Title: Nuclear receptor-interacting protein 2 (Nrip2), Mus musculus

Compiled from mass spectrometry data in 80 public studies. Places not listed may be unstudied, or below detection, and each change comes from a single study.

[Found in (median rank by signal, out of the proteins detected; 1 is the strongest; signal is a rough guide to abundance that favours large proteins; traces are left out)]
* small mesenteric artery; rank 520 of 1100 (1 study)
* cortex; rank 1400 of 6700 (1 study)
* peripheral nerve; rank 1100 of 2900 (1 study)
* middle cerebral artery; rank 730 of 1100 (1 study)
* hypothalamus; rank 1900 of 6200 (6 studies, 730 to 2300)
* dentate gyrus; rank 1800 of 4700 (1 study)
* ventral tegmental area; rank 1500 of 3200 (1 study)
* glomerulus; rank 2100 of 6200 (2 studies, 1400 to 2900)
* glomeruli; rank 2800 of 9700 (1 study)
* circle of Willis; rank 1800 of 4000 (1 study)
* spinal cord; rank 1800 of 3500 (3 studies, 1500 to 2100)
* brain endothelial cells; rank 2100 of 4900 (4 studies, 1700 to 2800)
* sciatic nerve; rank 2500 of 6400 (5 studies, 1500 to 4400)
* thalamus; rank 3100 of 8800 (1 study)
* retina; rank 2600 of 6100 (2 studies, 2300 to 2800)
* visceral adipose tissue; rank 3000 of 6300 (2 studies, 1700 to 4300)
* brown adipose tissue; rank 2800 of 5300 (4 studies, 580 to 4600)
* brain; rank 3000 of 6300 (16 studies, middle half 2700 to 3400)
* ovary; rank 3400 of 7900 (1 study)
* prefrontal cortex; rank 2700 of 5100 (1 study)
* striatum; rank 3100 of 6500 (3 studies, 2200 to 4700)
* hippocampus; rank 3200 of 6500 (7 studies, 1400 to 4500)
* subcutaneous adipose tissue; rank 3800 of 8700 (1 study)
* forebrain; rank 3600 of 7600 (1 study)
* pancreatic islets; rank 3100 of 5500 (1 study)
* subcutaneous white adipose tissue; rank 3300 of 6100 (3 studies, 3000 to 3500)
* gonadal adipose tissue; rank 3400 of 6400 (1 study)
* gonadal white adipocytes; rank 3900 of 7600 (1 study)
* nucleus accumbens; rank 3300 of 5400 (1 study)
* cerebral cortex; rank 3900 of 6800 (5 studies, 1600 to 4400)
* cerebellum; rank 3900 of 6600 (3 studies, 2800 to 4200)
* heart; rank 3600 of 5400 (2 studies, 3100 to 4100)
* kidney; rank 4600 of 8200 (3 studies, 4500 to 5300)
* liver; rank 5300 of 11000 (1 study)
* podocytes; rank 4800 of 7400 (1 study)
* dorsal root ganglion; rank 5300 of 8800 (2 studies, 5100 to 5400)
* kidney glomerulus; rank 5300 of 8800 (1 study)

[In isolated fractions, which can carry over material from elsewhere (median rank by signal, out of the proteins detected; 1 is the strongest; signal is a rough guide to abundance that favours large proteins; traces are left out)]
* brain microvessels, microvascular fragments; rank 1300 of 9100 (1 study)

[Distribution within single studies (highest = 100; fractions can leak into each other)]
* brain 100, kidney 39, liver 27
* dorsal spinal cord 100, sciatic nerve 86, dorsal root ganglion 25, paw skin 13
* tectum 100, frontal cortex 42, hippocampus 42, striatum 40, down to cerebellum 31

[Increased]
* Barth syndrome model vs wild type, both given solvent — heart tissue of mice — quantified only in Barth model (n=3)
* beta-cell Vps41 knockout vs floxed control — pancreatic islets of female mice — 2.8-fold (n=3)
* 14-week-old vs 4-week-old females — sciatic nerve of C57BL/6J mice — 1.9-fold (n=3)

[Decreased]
* medium from Atg7 knockout adipocytes vs medium from wild type adipocytes, both on high-fat diet — medium conditioned for 24 h by gonadal white adipose tissue adipocytes from high-fat-diet-fed mice — 2-fold (n=4)
* 450 mOsm/l medium vs 350 mOsm/l control, both at 37 °C — quiescent primary lung fibroblasts from mice, grown to confluence in culture — 1.3-fold (n=2)

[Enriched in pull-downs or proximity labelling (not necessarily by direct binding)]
* TH-Cre;Rosa26-TurboID biotinylated-protein pull-down vs wild-type without TurboID — streptavidin pull-downs from brainstem of adult mice — quantified only in TurboID mice (n=3)
* BIN1 isoform 1-TurboID vs cytosolic TurboID proximity labeling — streptavidin pull-downs of TurboID-biotinylated proteins from hippocampus-cortex of adult C57BL/6J mice expressing TurboID in neurons after 5 days of biotin in drinking water — 2.3-fold (n=9)

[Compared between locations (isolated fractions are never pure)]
* isolated brain endothelial cells vs full brain tissue — Mus musculus — 1.7-fold higher (n=4)
* dorsal spinal cord vs dorsal root ganglia — Mus musculus — 3.9-fold higher (n=6)
* kidney vs brain — Mus musculus — 2.6-fold lower (n=2)
* kidney vs liver, ZT7 — Mus musculus nuclear extract — quantified only in Kidney ZT7 (n=3)
* liver vs brain — Mus musculus — 3.7-fold lower (n=2)